## Mus musculus Outer dense fiber protein 2 (Odf2)

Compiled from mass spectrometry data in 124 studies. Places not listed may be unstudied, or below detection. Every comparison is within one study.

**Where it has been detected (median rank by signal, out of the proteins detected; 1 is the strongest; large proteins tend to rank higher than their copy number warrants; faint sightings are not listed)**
sperm	rank 74 of 4200 (3 studies, 10 to 630)
testis	rank 110 of 3600 (7 studies, 68 to 170)
bone marrow inflammatory monocytes	rank 490 of 6700 (1 study)
alveolar type 2 cells	rank 590 of 3700 (1 study)
fetal liver HSPCs	rank 680 of 3800 (1 study)
astrocytes	rank 1100 of 6200 (1 study)
round spermatids	rank 1300 of 6100 (2 studies, 1100 to 1600)
forebrain	rank 1600 of 7600 (1 study)
spleen	rank 2100 of 7500 (3 studies, 820 to 4600)
lung	rank 2100 of 5700 (8 studies, middle half 1900 to 4600)
1-cell embryo	rank 1500 of 2500 (1 study)
induced regulatory T cells	rank 1800 of 3800 (1 study)
late 1-cell embryo	rank 2200 of 5200 (2 studies, 1400 to 3100)
2-cell embryo	rank 1500 of 2200 (1 study)
late 2-cell embryo	rank 2300 of 5200 (2 studies, 1700 to 2900)
lung neutrophils	rank 2000 of 4000 (2 studies, 1800 to 2200)
spermatocytes	rank 2800 of 7000 (1 study)
naive CD4+ T cells	rank 2200 of 4200 (2 studies, 1900 to 2600)
femur	rank 2700 of 6200 (1 study)
E0771 cells	rank 2700 of 6000 (1 study)
Th17 cells	rank 2800 of 6000 (1 study)
bone marrow neutrophils	rank 2400 of 4200 (1 study)
glomerulus	rank 3200 of 7400 (2 studies, 3100 to 3400)
peritoneal exudate cells	rank 2700 of 4700 (1 study)
spleen B cells	rank 3000 of 5900 (2 studies, 2900 to 3000)
epididymal white adipose tissue	rank 2700 of 4800 (3 studies, 1700 to 4100)
brain endothelial cells	rank 2600 of 4300 (2 studies, 2000 to 3200)
blood myeloid cells	rank 3100 of 6000 (1 study)
activated CD4+ T cells	rank 2700 of 4600 (2 studies, 2600 to 2900)
embryonic stem cells	rank 3100 of 5700 (15 studies, middle half 2800 to 3300)
pelvis	rank 3200 of 6100 (1 study)
forearm bone	rank 3300 of 6400 (1 study)
CD4+ T cells	rank 3400 of 7100 (3 studies, 2000 to 3500)
blood progenitor cells	rank 3700 of 8300 (1 study)
glomeruli	rank 4100 of 9700 (1 study)
Hoxb8-derived neutrophils	rank 2700 of 3900 (1 study)
microglia	rank 3500 of 6700 (4 studies, 2700 to 3900)
peritoneal mast cells	rank 3000 of 4700 (1 study)
B cells	rank 3400 of 6000 (3 studies, 2000 to 3700)
mini-oocytes	rank 3400 of 6000 (1 study)
Th2 cells	rank 3700 of 7200 (1 study)
MIN6 cells	rank 4100 of 8300 (1 study)
pluripotent stem cells	rank 3800 of 7000 (1 study)
ovary	rank 3500 of 5900 (1 study)
liver	rank 3900 of 7400 (3 studies, 2600 to 5600)
activated B cells	rank 4100 of 7800 (2 studies, 3900 to 4400)
striatum	rank 4200 of 7800 (1 study)
ML-1 cells	rank 4100 of 7000 (1 study)
bone marrow-derived macrophages	rank 4200 of 7000 (2 studies, 3100 to 5300)
T cells	rank 4000 of 6100 (1 study)
cytotoxic T cells	rank 4200 of 6600 (1 study)
brain	rank 5100 of 10000 (2 studies, 3700 to 6600)
CD8+ T cells	rank 4500 of 6900 (4 studies, 4400 to 4600)
fibroblasts	rank 4800 of 7900 (1 study)
cerebellum	rank 4500 of 6800 (2 studies, 4300 to 4600)
lymph node T cells	rank 4700 of 7000 (1 study)
IMG microglial cells	rank 4900 of 7700 (2 studies, 4500 to 5300)
posterior presomitic mesoderm	rank 4900 of 7400 (1 study)
B16-F10 cells	rank 5100 of 7400 (1 study)
somites	rank 5100 of 7500 (1 study)
kidney	rank 6100 of 11000 (1 study)
anterior presomitic mesoderm	rank 5400 of 7800 (1 study)
thymus	rank 5400 of 8000 (1 study)
hippocampus	rank 5800 of 8400 (1 study)

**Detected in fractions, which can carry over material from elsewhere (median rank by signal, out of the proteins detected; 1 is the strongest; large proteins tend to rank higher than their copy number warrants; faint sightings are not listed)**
pluripotent stem cells, chromatin	rank 910 of 5600 (1 study)
embryonic stem cells, chromatin	rank 1700 of 7900 (1 study)
embryonic stem cells, nucleus	rank 1800 of 6700 (1 study)

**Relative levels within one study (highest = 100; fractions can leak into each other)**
late 1-cell embryo 100, late 2-cell embryo 77, 8-cell embryo 73, 4-cell embryo 64, down to MII oocytes 42
microglia 100, cultured microglia 5, BV-2 cells 2

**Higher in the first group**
Acly shRNA knockdown vs control, in mouse C3H10T1/2 cells: 1.8-fold (n=3)
untreated culture for 12 h vs 0 h, in cultured early preimplantation embryos of mice: 3.4-fold (n=2)
day 4 neutrophils vs day 0 progenitors, control cells, in neutrophils differentiated from mouse Hoxb8 cells for 4 days vs mouse Hoxb8 cell-derived progenitors, before differentiation: 2-fold (n=3)
late 1-cell embryo vs MII oocyte, in mouse oocytes and preimplantation embryos: 2.2-fold (n=3)
Slc6a6 (TauT) knockout vs wild type, in Lin-negative leukemia stem cells sorted from spleens of leukemic mice: 1.7-fold (n=5)
CCl4 vs olive oil control, in liver of male C57BL/6 mice: 2.4-fold (n=3)
4F mini-oocytes (day 21) vs in vivo fully grown oocytes, in oocyte-like cells (mini-oocytes) induced in culture from mouse embryonic stem cells vs fully grown oocytes collected from ovaries of mice: 1.8-fold (n=3)
Mettl9 knockout vs wild type, in neural stem cells differentiated in culture from mouse E14 embryonic stem cells: quantified only in Mettl9 KO (n=3)
early pachytene vs zygotene spermatocytes, in sorted male germ cells from mouse testis: 2.4-fold (n=3)
HDAC1 knockout vs wild type, under classical Th2 polarisation, in in vitro polarised CD4+ T cells from spleen and lymph nodes of mice: 1.4-fold (n=4)

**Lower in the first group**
activated vs naive, in primary B cells from mouse lymph nodes: 1.6-fold (n=3)
LPS and IL-4 (24 h) vs naive, in CD19+ B cells sorted from lymph nodes of adult C57BL/6 mice: 2-fold (n=3)
anti-CD40 (40 h) vs naive, in B cells purified from lymph nodes of adult C57BL/6 mice: 3.3-fold (n=3)
anti-CD40 + IL-4 (40 h) vs naive, in B cells purified from lymph nodes of adult C57BL/6 mice: 5.2-fold (n=3)
anti-IgM (40 h) vs naive, in B cells purified from lymph nodes of adult C57BL/6 mice: 7.8-fold (n=3)
anti-IgM + anti-CD40 (40 h) vs naive, in B cells purified from lymph nodes of adult C57BL/6 mice: 6.2-fold (n=3); this study has 2 more such comparisons
Compound 27 Elovl1 inhibitor (7 days) vs vehicle, in membrane fraction of bone marrow cells from INR leukemic mice co-cultured with bone marrow endothelial cells: 2-fold (n=3)
200 nM halofuginone (5 h) vs untreated, in eIF2α S/S cells, in mouse embryonic fibroblasts with wild-type eIF2α (S/S): 1.8-fold (n=2)
50 nM rapamycin (40 h) vs DMSO in Ctu1 knockout cells, in mouse EPP2 pancreatic cancer cells with doxycycline-induced Cas9: 1.8-fold (n=5)
50 nM rapamycin (40 h) vs DMSO in Elp3 knockout cells, in mouse EPP2 pancreatic cancer cells with doxycycline-induced Cas9: 1.7-fold (n=5)
120 h vs 0 h, in mouse embryonic stem cell-derived gastruloids: 1.6-fold (n=3)
96 h vs 0 h, in mouse embryonic stem cell-derived gastruloids: 1.6-fold (n=3)
IgE, IL-4 and IL-33 vs untreated, in cultured primary mouse mast cells: 1.8-fold (n=4)
Ndufs4 knockout vs non-targeting control, in allograft tumors of mouse melanoma cells grown in C57BL/6 mice: 1.5-fold (n=4)
24 h 2D culture of primary hepatocytes vs whole liver, in primary hepatocytes isolated from liver of adult male C57BL/6NTac mice and 2D-cultured vs liver of adult male C57BL/6NTac mice: quantified only in Liver (n=8)
Tmem232 knockout vs wild type, in sperm from the cauda epididymis of 8-week-old male mice: 2.4-fold (n=3)
zygotene vs leptotene spermatocytes, in sorted male germ cells from mouse testis: 1.7-fold (n=3)
Mov10l1 conditional knockout vs littermate control, in testes of adult mice: 25-fold (n=5)
NHWD870 (4 mg/kg, 3 weeks) vs untreated, in testis of six-week-old male C57 mice: 1.9-fold (n=3)

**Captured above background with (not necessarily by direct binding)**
Anxa1-Cre APEX2 pull-down vs Cre-negative control, Lrrk2 G2019S vehicle, in streptavidin pull-downs of APEX2-biotinylated proteins from the substantia nigra pars compacta of adult mice with Anxa1-Cre-targeted dopamine neurons: 29-fold (n=3)

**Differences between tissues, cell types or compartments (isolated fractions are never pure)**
nucleus vs whole cell input, in mouse neural stem cells: 1.8-fold higher (n=4)
nucleus vs cytosol, in mouse neural stem cells: 2.4-fold higher (n=4)